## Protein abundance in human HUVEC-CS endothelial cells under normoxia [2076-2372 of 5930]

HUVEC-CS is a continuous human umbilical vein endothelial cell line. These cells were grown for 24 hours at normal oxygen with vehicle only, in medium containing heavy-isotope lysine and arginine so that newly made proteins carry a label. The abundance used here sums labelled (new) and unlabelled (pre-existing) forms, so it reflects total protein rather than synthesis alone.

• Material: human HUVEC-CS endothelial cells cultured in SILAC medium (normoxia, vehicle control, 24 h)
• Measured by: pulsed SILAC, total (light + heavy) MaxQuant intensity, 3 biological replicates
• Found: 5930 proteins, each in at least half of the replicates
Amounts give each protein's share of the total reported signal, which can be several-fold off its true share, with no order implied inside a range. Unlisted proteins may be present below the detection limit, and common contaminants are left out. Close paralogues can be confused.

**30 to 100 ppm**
GPX1 [P07203]; GTF2F2 [P13984]; MCRIP1 [C9JLW8]; MYO9B [Q13459]; NFU1 [Q9UMS0]; NGDN [Q8NEJ9]; NRBP1 [Q9UHY1]; NT5C2 [P49902]; PGRMC2 [O15173]; PTK2 [E7ESA6]; PYCR3 [Q53H96]; RAB35 [Q15286]; SRRM1 [Q8IYB3]; TM9SF1 [O15321]; WRAP53 [Q9BUR4]; XPOT [O43592]; ZCCHC8 [Q6NZY4].

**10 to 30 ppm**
AATF [Q9NY61]; ADI1 [Q9BV57]; AFDN [P55196]; AHCTF1 [Q8WYP5]; AIDA [Q96BJ3]; ALCAM [Q13740]; ANAPC7 [Q9UJX3]; ANKLE2 [Q86XL3]; AQR [O60306]; ARFGAP3 [Q9NP61]; ARFIP1 [P53367]; ARL1 [P40616]; ARL6IP5 [O75915]; ASPSCR1 [Q9BZE9].
ATAD2 [Q6PL18]; ATP5MF [P56134]; ATP6V0A1 [Q93050]; ATP6V1H [Q9UI12]; AURKB [Q96GD4]; BAG3 [O95817]; BAZ1A [Q9NRL2]; BCS1L [Q9Y276]; BLVRB [P30043]; BMS1 [Q14692]; BRAT1 [Q6PJG6]; BRD2 [P25440]; BROX [Q5VW32]; C12orf57 [Q99622].
C9orf78 [Q9NZ63]; CA13 [Q8N1Q1]; CAP2 [P40123]; CASP8 [Q14790]; CBL [P22681]; CCN1 [O00622]; CDC42BPB [Q9Y5S2]; CDC42EP1 [Q00587]; CERS2 [Q96G23]; CHLSN [Q9BRJ6]; CHP1 [Q99653]; CHURC1-FNTB [B4DL54]; CISD2 [Q8N5K1]; CNOT3 [O75175].
CNOT9 [Q92600]; COA4 [Q9NYJ1]; COPS7A [Q9UBW8]; COX20 [Q5RI15]; COX6C [P09669]; CPNE8 [Q86YQ8]; CRLF3 [Q8IUI8]; CSK [P41240]; CSRP2 [Q16527]; CSTB [P04080]; CTBP1 [Q13363]; CTBP2 [P56545]; CTNNAL1 [Q9UBT7]; CUL4A [Q13619].
CUL4B [Q13620]; DCTN3 [O75935]; DDAH2 [O95865]; DDX24 [Q9GZR7]; DDX56 [Q9NY93]; DHODH [Q02127]; DHX36 [Q9H2U1]; DKFZp686J1372 [Q5HYB6]; DNAJB1 [P25685]; DNAJC10 [Q8IXB1]; DPH2 [Q9BQC3]; DRG2 [P55039]; DUSP12 [Q9UNI6]; ECT2 [Q9H8V3].
EHD4 [Q9H223]; ELMO2 [Q96JJ3]; ELOVL1 [Q9BW60]; EMC7 [Q9NPA0]; ENG [P17813]; ENY2 [Q9NPA8]; EPHX1 [P07099]; EPS15L1 [Q9UBC2]; ERAL1 [O75616]; ESF1 [Q9H501]; ESYT2 [A0FGR8]; EXOSC4 [Q9NPD3]; EXOSC8 [Q96B26]; FAHD1 [Q6P587].
FAM114A1 [Q8IWE2]; FAM98B [Q52LJ0]; FBXL18 [Q96ME1]; FKBP5 [Q13451]; FLOT1 [O75955]; FXR2 [P51116]; GCC2 [Q8IWJ2]; GEMIN4 [P57678]; GGCT [O75223]; GIT1 [Q9Y2X7]; GLMN [Q92990]; GLYR1 [Q49A26]; GMDS [O60547]; GMPPA [Q96IJ6].
GMPR2 [Q9P2T1]; GNA11 [P29992]; GNA13 [Q14344]; GOLGA2 [Q08379]; GSK3A [P49840]; GSK3B [P49841]; GTF3C5 [Q9Y5Q8]; GTPBP1 [O00178]; GYS1 [P13807]; H1-0 [P07305]; H1-10 [Q92522]; H2AB2/H2AB1 [P0C5Z0]; HDGFL2 [Q7Z4V5]; HDHD5 [Q9BXW7].
HEBP1 [Q9NRV9]; HECTD1 [Q9ULT8]; HEXIM1 [O94992]; HGH1 [Q9BTY7]; HIBCH [Q6NVY1]; HMMR [O75330]; HOOK3 [Q86VS8]; HSBP1 [O75506]; HSPA1L [P34931]; HTATSF1 [O43719]; IKBKG [Q9Y6K9]; INCENP [Q9NQS7]; INTS3 [Q68E01]; ISYNA1 [Q9NPH2].
KCTD12 [Q96CX2]; KCTD14 [Q9BQ13]; KDSR [Q06136]; KIF21A [Q7Z4S6]; KLC2 [Q9H0B6]; KRR1 [Q13601]; LEMD3 [Q9Y2U8]; LRRFIP2 [Q9Y608]; LZIC [Q8WZA0]; MARCKS [P29966]; MDC1 [Q14676]; MEAK7 [Q6P9B6]; MESD [Q14696]; MFF [Q9GZY8].
MGST3 [O14880]; MICAL2 [O94851]; MKLN1 [Q9UL63]; MLKL [Q8NB16]; MMADHC [Q9H3L0]; MPG [P29372]; MRPL13 [Q9BYD1]; MRPL45 [Q9BRJ2]; MRPL50 [Q8N5N7]; MRPS23 [Q9Y3D9]; MRPS30 [Q9NP92]; MRPS34 [P82930]; MRPS35 [P82673]; MTX1 [Q13505].
NDC1 [Q9BTX1]; NDUFA13 [Q9P0J0]; NDUFB9 [Q9Y6M9]; NDUFS5 [O43920]; NDUFS6 [O75380]; NENF [Q9UMX5]; NF2 [P35240]; NFATC2IP [Q8NCF5]; NIP7 [Q9Y221]; NPC1 [O15118]; NR2C2AP [Q86WQ0]; NRAS [P01111]; NSUN5 [Q96P11]; NT5E [P21589].
NUP54 [Q7Z3B4]; OPTN [Q96CV9]; ORC3 [Q9UBD5]; ORMDL2 [Q53FV1]; P3H1 [Q32P28]; PALM2AKAP2 [Q9Y2D5]; PAPOLA [P51003]; PARD3 [Q8TEW0]; PATL1 [Q86TB9]; PDK3 [Q15120]; PGP [A6NDG6]; PITHD1 [Q9GZP4]; PLRG1 [O43660]; POLD2 [P49005].
POLD3 [Q15054]; PPAN [Q9NQ55]; PPIG [Q13427]; PPIH [O43447]; PPIL1 [Q9Y3C6]; PPP2R5E [Q16537]; PPT1 [P50897]; PRIM2 [P49643]; PSMB8 [P28062]; PSMB9 [P28065]; PTPN12 [Q05209]; PTPRF [P10586]; PTRHD1 [Q6GMV3]; PWP1 [Q13610].
QPRT [Q15274]; QTRT1 [Q9BXR0]; RAB5A [P20339]; RABGGTA [Q92696]; RABGGTB [P53611]; RBM42 [Q9BTD8]; RFC4 [P35249]; RGS10 [O43665]; RIGI [O95786]; RPE [Q96AT9]; RPIA [P49247]; RPL36A/RPL36AL [P83881]; RPRD1A [Q96P16]; RRAS [P10301].
S100A2 [P29034]; SAR1B [Q9Y6B6]; SCAMP4 [Q969E2]; SCO1 [O75880]; SCOC [Q9UIL1]; SETX [Q7Z333]; SIRPA [P78324]; SLC25A1 [P53007]; SLC25A12 [O75746]; SLC25A22 [Q9H936]; SLC27A4 [Q6P1M0]; SLC4A1AP [Q9BWU0]; SLC4A2 [P04920]; SMAD3 [P84022].
SMAP1 [Q8IYB5]; SMARCD1 [Q96GM5]; SMG9 [Q9H0W8]; SMNDC1 [O75940]; SNAP29 [O95721]; SNX5 [Q9Y5X3]; SPCS2 [Q15005]; SPDL1 [Q96EA4]; SPTLC2 [O15270]; SRA1 [Q9HD15]; SREK1 [Q8WXA9]; SSH1 [Q8WYL5]; STAG2 [Q8N3U4]; STK10 [O94804].
STRN4 [Q9NRL3]; STUB1 [Q9UNE7]; STXBP1 [P61764]; SUMF2 [Q8NBJ7]; TACO1 [Q9BSH4]; TAP1 [Q03518]; TATDN1 [Q6P1N9]; TBC1D15 [Q8TC07]; TBRG4 [Q969Z0]; TELO2 [Q9Y4R8]; TMCO1 [Q9UM00]; TOP2B [Q02880]; TOR1AIP2 [Q8NFQ8]; TRAF2 [Q12933].
TRAPPC3 [O43617]; TRIM32 [Q13049]; TRIM33 [Q9UPN9]; TRIM47 [Q96LD4]; TSNAX [Q99598]; TTC1 [Q99614]; TYMP [P19971]; UACA [Q9BZF9]; UBE2T [Q9NPD8]; UBE2Z [Q9H832]; UBR5 [O95071]; UQCC2 [Q9BRT2]; USP11 [P51784]; UTP15 [Q8TED0].
WASF2 [Q9Y6W5]; WASHC4 [Q2M389]; WASHC5 [Q12768]; WASL [O00401]; WDFY1 [Q8IWB7]; WDR26 [Q9H7D7]; WDR4 [P57081]; WDR41 [Q9HAD4]; YKT6 [O15498]; YRDC [Q86U90]; YTHDF3 [Q7Z739]; ZC3H14 [Q6PJT7]; ZC3H4 [Q9UPT8]; ZRANB2 [O95218].